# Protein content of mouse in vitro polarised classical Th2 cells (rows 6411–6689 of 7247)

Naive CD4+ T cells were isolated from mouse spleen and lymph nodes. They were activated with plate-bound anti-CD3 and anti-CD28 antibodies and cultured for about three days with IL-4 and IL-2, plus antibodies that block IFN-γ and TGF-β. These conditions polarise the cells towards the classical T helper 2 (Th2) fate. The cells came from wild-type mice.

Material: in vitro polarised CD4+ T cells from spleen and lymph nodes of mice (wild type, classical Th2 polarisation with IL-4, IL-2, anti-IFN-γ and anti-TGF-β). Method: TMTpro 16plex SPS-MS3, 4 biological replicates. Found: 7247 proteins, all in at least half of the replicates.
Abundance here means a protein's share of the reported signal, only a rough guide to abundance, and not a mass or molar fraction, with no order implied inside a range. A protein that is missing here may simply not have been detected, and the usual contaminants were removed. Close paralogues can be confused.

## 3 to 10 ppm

| gene | protein |
| --- | --- |
| Abca7 | ATP-binding cassette sub-family A member 7 |
| Abcg3 | ATP-binding cassette sub-family G member 3 |
| Abhd18 | Protein ABHD18 |
| Acy3 | N-acyl-aromatic-L-amino acid amidohydrolase (carboxylate-forming) |
| Adamtsl4 | ADAMTS-like protein 4 |
| Ago4 | Protein argonaute-4 |
| Ahdc1 | Transcription factor Gibbin |
| Alkbh2 | DNA oxidative demethylase ALKBH2 |
| Alkbh3 | Alpha-ketoglutarate-dependent dioxygenase alkB homolog 3 |
| Alkbh6 | Probable RNA/DNA demethylase ALKBH6 |
| Alms1 | Centrosome-associated protein ALMS1 |
| Ankrd39 | Ankyrin repeat domain-containing protein 39 |
| Ap5m1 | AP-5 complex subunit mu-1 |
| Aptx | Aprataxin |
| Arfrp1 | ADP-ribosylation factor-related protein 1 |
| Arhgap19 | Rho GTPase-activating protein 19 |
| Arhgef40 | Rho guanine nucleotide exchange factor 40 |
| Arl6 | ADP-ribosylation factor-like protein 6 |
| Aste1 | Single-strand DNA endonuclease ASTE1 |
| Atg4d | Cysteine protease ATG4D |
| Atxn7 | Ataxin-7 |
| Azi2 | 5-azacytidine-induced protein 2 |
| Bcdin3d | RNA 5'-monophosphate methyltransferase |
| Bcl9 | B-cell CLL/lymphoma 9 protein |
| Bloc1s3 | Biogenesis of lysosome-related organelles complex 1 subunit 3 |
| Bola3 | BolA-like protein 3 |
| Btf3l4 | Transcription factor BTF3 homolog 4 |
| C2cd3 | C2 domain-containing protein 3 |
| Camkk2 | Calcium/calmodulin-dependent protein kinase kinase 2 |
| Castor1 | Cytosolic arginine sensor for mTORC1 subunit 1 |
| Ccdc15 | Coiled-coil domain-containing protein 15 |
| Ccdc85b | Coiled-coil domain-containing protein 85B |
| Cdc25c | M-phase inducer phosphatase 3 |
| Cebpb | CCAAT/enhancer-binding protein beta |
| Celsr1 | Cadherin EGF LAG seven-pass G-type receptor 1 |
| Cenpo | Centromere protein O |
| Cep164 | Centrosomal protein of 164 kDa |
| Cfap298 | Cilia- and flagella-associated protein 298 |
| Chd9 | Chromodomain-helicase-DNA-binding protein 9 |
| Chst2 | Carbohydrate sulfotransferase 2 |
| Chsy1 | Chondroitin sulfate synthase 1 |
| Clcn6 | H(+)/Cl(-) exchange transporter 6 |
| Cldnd1 | Claudin domain-containing protein 1 |
| Cmtr2 | Cap-specific mRNA (nucleoside-2'-O-)-methyltransferase 2 |
| Commd8 | COMM domain-containing protein 8 |
| Cox7a2 | Cytochrome c oxidase subunit 7A2, mitochondrial |
| Cpm | Carboxypeptidase M |
| Crybg3 | Beta/gamma crystallin domain-containing protein 3 |
| Cystm1 | Cysteine-rich and transmembrane domain-containing protein 1 |
| Cyth3 | Cytohesin-3 |
| D630039A03Rik | RIKEN cDNA D630039A03 gene |
| Dcaf6 | DDB1- and CUL4-associated factor 6 |
| Dclk2 | Serine/threonine-protein kinase DCLK2 |
| Dcun1d2 | DCN1-like protein 2 |
| Ddah2/Ddah1 | Putative hydrolase DDAH2 |
| Dennd6a | Protein DENND6A |
| Det1 | DET1 homolog |
| Dock7 | Dedicator of cytokinesis protein 7 |
| Dpy19l1 | Protein C-mannosyl-transferase DPY19L1 |
| Dusp11 | RNA/RNP complex-1-interacting phosphatase |
| Dusp9 | Dual specificity protein phosphatase |
| Efcab7 | EF-hand calcium-binding domain-containing protein 7 |
| Ehd2 | EH domain-containing protein 2 |
| Ehd3 | EH domain-containing protein 3 |
| Elf2 | ETS-related transcription factor Elf-2 |
| Enkd1 | Enkurin domain-containing protein 1 |
| Entpd1 | Ectonucleoside triphosphate diphosphohydrolase 1 |
| Epc2 | Enhancer of polycomb homolog 2 |
| Ercc6l2 | DNA excision repair protein ERCC-6-like 2 |
| Ermn | Ermin |
| Evi5l | Ecotropic viral integration site 5 like |
| Exd2 | Exonuclease 3'-5' domain-containing protein 2 |
| F2rl3 | Proteinase-activated receptor 4 |
| Fam204a | Protein FAM204A |
| Fam221a | Protein FAM221A |
| Fbxl4 | F-box/LRR-repeat protein 4 |
| Fhip1b | FHF complex subunit HOOK-interacting protein 1B |
| Fhl2 | Four and a half LIM domains protein 2 |
| Fkrp | Ribitol 5-phosphate transferase FKRP |
| Flvcr1 | Choline/ethanolamine transporter FLVCR1 |
| Flywch1 | FLYWCH-type zinc finger-containing protein 1 |
| Frmd6 | FERM domain-containing protein 6 |
| Galnt4 | Polypeptide N-acetylgalactosaminyltransferase 4 |
| Gfod1 | Glucose-fructose oxidoreductase domain-containing protein 1 |
| Gja1 | Gap junction alpha-1 protein |
| Golt1b | Vesicle transport protein GOT1B |
| Gramd1a | Protein Aster-A |
| Gstm4 | Glutathione S-transferase Mu 4 |
| H2-Ab1 | H-2 class II histocompatibility antigen, A-D beta chain |
| Hace1 | E3 ubiquitin-protein ligase HACE1 |
| Haspin | Serine/threonine-protein kinase haspin |
| Heg1 | Protein HEG homolog 1 |
| Hif1a | Hypoxia-inducible factor 1-alpha |
| Hmbox1 | Homeobox-containing protein 1 |
| Hmgxb3 | HMG box domain containing 3 |
| Hpdl | 4-hydroxyphenylpyruvate dioxygenase-like protein |
| Hps1 | BLOC-3 complex member HPS1 |
| Hsf1 | Heat shock factor protein 1 |
| Iba57 | Iron-sulfur cluster assembly factor IBA57, mitochondrial |
| Inpp5a | Inositol polyphosphate-5-phosphatase A |
| Iqce | IQ domain-containing protein E |
| Itfg1 | T-cell immunomodulatory protein |
| Itgb1bp1 | Integrin beta-1-binding protein 1 |
| Jmjd8 | JmjC domain-containing protein 8 |
| Kat14 | Cysteine-rich protein 2-binding protein |
| Katnal1 | Katanin p60 ATPase-containing subunit A-like 1 |
| Kctd17 | Potassium channel tetramerisation domain containing 17 |
| Kiaa0319l | Dyslexia-associated protein KIAA0319-like protein |
| Klhl20 | Kelch-like protein 20 |
| Lats1 | Serine/threonine-protein kinase LATS1 |
| Ldb1 | LIM domain-binding protein 1 |
| Limk1 | LIM domain kinase 1 |
| Lrp10 | Low-density lipoprotein receptor-related protein 10 |
| Lsr | Lipolysis-stimulated lipoprotein receptor |
| Lztr1 | Leucine-zipper-like transcriptional regulator 1 |
| Magi3 | Membrane-associated guanylate kinase, WW and PDZ domain-containing protein 3 |
| Man2a2 | Alpha-mannosidase 2x |
| Map3k3 | Mitogen-activated protein kinase kinase kinase 3 |
| Mapk6/Mapk4 | Mitogen-activated protein kinase 6 |
| Marchf6 | E3 ubiquitin-protein ligase MARCHF6 |
| Mast4 | Microtubule-associated serine/threonine-protein kinase 4 |
| Mea1 | Male-enhanced antigen 1 |
| Med18 | Mediator of RNA polymerase II transcription subunit 18 |
| Med19 | Mediator of RNA polymerase II transcription subunit 19 |
| Mfhas1 | Malignant fibrous histiocytoma-amplified sequence 1 homolog |
| Mindy1 | Ubiquitin carboxyl-terminal hydrolase MINDY-1 |
| Mllt10 | Protein AF-10 |
| Mon1a | Vacuolar fusion protein MON1 homolog A |
| Mrm1 | rRNA methyltransferase 1, mitochondrial |
| Mrpl33 | Large ribosomal subunit protein bL33m |
| Mrps24 | Small ribosomal subunit protein uS3m |
| Mterf4 | Transcription termination factor 4, mitochondrial |
| Mtfr2 | Mitochondrial fission regulator 2 |
| Myl3/Myl1 | Myosin light chain 3 |
| Myo1f | Unconventional myosin-If |
| N4bp3 | NEDD4-binding protein 3 |
| Naxe | NAD(P)H-hydrate epimerase |
| Nek4 | Serine/threonine-protein kinase Nek4 |
| Neu3 | Sialidase-3 |
| Nfkbil1 | NF-kappa-B inhibitor-like protein 1 |
| Nfya | Nuclear transcription factor Y subunit alpha |
| Niban2 | Protein Niban 2 |
| Nlrx1 | NLR family member X1 |
| Nme3 | Nucleoside diphosphate kinase 3 |
| Noct | Nocturnin |
| Nr2c1 | Nuclear receptor subfamily 2 group C member 1 |
| Nt5dc3 | 5'-nucleotidase domain-containing protein 3 |
| P33monox | Putative monooxygenase p33MONOX |
| Palm | Paralemmin-1 |
| Pcbd2 | Pterin-4-alpha-carbinolamine dehydratase 2 |
| Pde7a | High affinity 3',5'-cyclic-AMP phosphodiesterase 7A |
| Pex16 | Peroxisomal membrane protein PEX16 |
| Pfkfb4 | 6-phosphofructo-2-kinase/fructose-2,6-bisphosphatase 4 |
| Pfn2 | Profilin-2 |
| Pgap1 | GPI inositol-deacylase |
| Phkb | Phosphorylase b kinase regulatory subunit beta |
| Phlpp2 | PH domain leucine-rich repeat-containing protein phosphatase 2 |
| Pi4k2b | Phosphatidylinositol 4-kinase type 2-beta |
| Pkmyt1 | Membrane-associated tyrosine- and threonine-specific cdc2-inhibitory kinase |
| Pla2g15 | Lysosomal phospholipase A and acyltransferase |
| Plaat3 | Phospholipase A and acyltransferase 3 |
| Plekho1 | Pleckstrin homology domain-containing family O member 1 |
| Polh | DNA polymerase eta |
| Ppic | Peptidyl-prolyl cis-trans isomerase C |
| Ppp1r13l | RelA-associated inhibitor |
| Ppp1r1b | Protein phosphatase 1 regulatory subunit 1B |
| Prr14 | Proline-rich protein 14 |
| Ptk2 | Focal adhesion kinase 1 |
| Ptk7 | Inactive tyrosine-protein kinase 7 |
| Ptpmt1 | Phosphatidylglycerophosphatase and protein-tyrosine phosphatase 1 |
| Ptpn4 | Tyrosine-protein phosphatase non-receptor type 4 |
| Ptpra | Receptor-type tyrosine-protein phosphatase alpha |
| Ptpre | Receptor-type tyrosine-protein phosphatase epsilon |
| Ptprf | Receptor-type tyrosine-protein phosphatase F |
| Q9CR55 | UPF0547 protein C16orf87 homolog |
| Rab11fip4 | Rab11 family-interacting protein 4 |
| Rabggtb | Geranylgeranyl transferase type-2 subunit beta |
| Rbks | Ribokinase |
| Rbm43 | RNA-binding protein 43 |
| Rbx1 | E3 ubiquitin-protein ligase RBX1 |
| Rcn3 | Reticulocalbin-3 |
| Rnf138 | E3 ubiquitin-protein ligase RNF138 |
| Rnf149 | E3 ubiquitin-protein ligase RNF149 |
| Rnf170 | E3 ubiquitin-protein ligase RNF170 |
| Rnf19a | E3 ubiquitin-protein ligase RNF19A |
| Rnf4 | E3 ubiquitin-protein ligase RNF4 |
| Rnf41 | E3 ubiquitin-protein ligase NRDP1 |
| Rpl22 | Large ribosomal subunit protein eL22 |
| Rps15 | Small ribosomal subunit protein uS19 |
| Rspry1 | RING finger and SPRY domain-containing protein 1 |
| Sac3d1 | SAC3 domain-containing protein 1 |
| Sav1 | Protein salvador homolog 1 |
| Saysd1 | SAYSvFN domain-containing protein 1 |
| Sdccag8 | Serologically defined colon cancer antigen 8 homolog |
| Sema4b | Semaphorin-4B |
| Sfi1 | Protein SFI1 homolog |
| Shkbp1 | SH3KBP1-binding protein 1 |
| Slbp | Histone RNA hairpin-binding protein |
| Slc23a2 | Solute carrier family 23 member 2 |
| Slc30a7 | Zinc transporter 7 |
| Slc35c1 | GDP-fucose transporter 1 |
| Slc43a2 | Large neutral amino acids transporter small subunit 4 |
| Slc9a1 | Sodium/hydrogen exchanger 1 |
| Slf1 | SMC5-SMC6 complex localization factor protein 1 |
| Smim19 | Small integral membrane protein 19 |
| Snapc4 | snRNA-activating protein complex subunit 4 |
| Snx16 | Sorting nexin-16 |
| Sos2 | Son of sevenless homolog 2 |
| Sox5 | Transcription factor SOX-5 |
| Sqor | Sulfide:quinone oxidoreductase, mitochondrial |
| Ss18l2 | SS18-like protein 2 |
| Ssu72 | RNA polymerase II subunit A C-terminal domain phosphatase SSU72 |
| Ssx2ip | Afadin- and alpha-actinin-binding protein |
| Stk25 | Serine/threonine-protein kinase 25 |
| Stom | Stomatin |
| Supt3 | SPT3, SAGA and STAGA complex component |
| Surf1 | Surfeit locus protein 1 |
| Tab3 | TGF-beta-activated kinase 1 and MAP3K7-binding protein 3 |
| Taf1d | TATA box-binding protein-associated factor RNA polymerase I subunit D |
| Tango2 | Transport and Golgi organization 2 homolog |
| Tax1bp3 | Tax1-binding protein 3 |
| Tbck | TBC domain-containing protein kinase-like protein |
| Tgfbr2 | TGF-beta receptor type-2 |
| Tgfbr3 | Transforming growth factor beta receptor type 3 |
| Thbs1 | Thrombospondin-1 |
| Ticam1 | TIR domain-containing adapter molecule 1 |
| Tigd2 | Tigger transposable element-derived protein 2 |
| Timm23 | Mitochondrial import inner membrane translocase subunit Tim23 |
| Tm7sf2 | Delta(14)-sterol reductase TM7SF2 |
| Tmem260 | Protein O-mannosyl-transferase TMEM260 |
| Tmlhe | Trimethyllysine dioxygenase, mitochondrial |
| Tnfrsf1b | Tumor necrosis factor receptor superfamily member 1B |
| Tnfsf10 | Tumor necrosis factor ligand superfamily member 10 |
| Tnfsf8 | Tumor necrosis factor ligand superfamily member 8 |
| Tnk2 | Activated CDC42 kinase 1 |
| Togaram1 | TOG array regulator of axonemal microtubules protein 1 |
| Top3a | DNA topoisomerase 3-alpha |
| Topors | E3 ubiquitin-protein ligase Topors |
| Traf3 | TNF receptor-associated factor 3 |
| Trappc13 | Trafficking protein particle complex subunit 13 |
| Trim30a | Tripartite motif-containing protein 30A |
| Trim44 | Tripartite motif-containing protein 44 |
| Trmt44 | Probable tRNA (uracil-O(2)-)-methyltransferase |
| Tsc22d2/Tsc22d1 | TSC22 domain family protein 2 |
| Tstd3 | Thiosulfate sulfurtransferase/rhodanese-like domain-containing protein 3 |
| Ttyh3 | Protein tweety homolog 3 |
| Twnk | Twinkle mtDNA helicase |
| Txndc16 | Thioredoxin domain-containing protein 16 |
| Txnip | Thioredoxin-interacting protein |
| Ubox5 | RING finger protein 37 |
| Usp18 | Ubl carboxyl-terminal hydrolase 18 |
| Usp40 | Ubiquitin carboxyl-terminal hydrolase 40 |
| Wdr54 | WD repeat-containing protein 54 |
| Xbp1 | X-box-binding protein 1 |
| Xpr1 | Solute carrier family 53 member 1 |
| Yju2b | Probable splicing factor YJU2B |
| Zbtb24 | Zinc finger and BTB domain-containing protein 24 |
| Zbtb44 | Zinc finger and BTB domain-containing protein 44 |
| Zbtb48 | Zinc finger and BTB domain-containing protein 48 |
| Zbtb5 | Zinc finger and BTB domain-containing protein 5 |
| Zbtb9 | Zinc finger and BTB domain-containing protein 9 |
| Zc3h3 | Zinc finger CCCH domain-containing protein 3 |
| Zcchc10 | Zinc finger CCHC domain-containing protein 10 |
| Zfand1 | AN1-type zinc finger protein 1 |
| Zfat | Zinc finger protein ZFAT |
| Zfp1 | Zinc finger protein 1 |
| Zfp101 | Zinc finger protein 101 |
| Zfp36 | mRNA decay activator protein ZFP36 |
| Zfp397 | Zinc finger protein 397 |
| Zfp597 | Zinc finger protein 597 |
| Zfp874b | Regulator of sex-limitation candidate 16 |
| Zmiz2 | Zinc finger MIZ domain-containing protein 2 |
| Znf318 | Zinc finger protein 318 |
| Znf319 | Zinc finger protein 319 |
| Znf32 | Zinc finger protein 32 |
| Znf335 | Zinc finger protein 335 |
| Znf526 | Zinc finger protein 526 |
| Znf667 | Zinc finger protein 667 |
| Znhit1 | Zinc finger HIT domain-containing protein 1 |